Title: Os05g0568900 (Os05g0568900 protein) in Oryza sativa

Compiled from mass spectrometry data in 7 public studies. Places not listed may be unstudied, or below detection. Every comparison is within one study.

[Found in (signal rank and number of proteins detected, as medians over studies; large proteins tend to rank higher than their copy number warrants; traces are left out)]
* seedling; #880 of 4200 (1 study)
* leaf; #1700 of 7500 (5 studies, 620 to 2200)
* shoot; #1600 of 4300 (1 study)
* shoot (Oryza sativa with Rhizoctonia solani); #1600 of 4300 (1 study)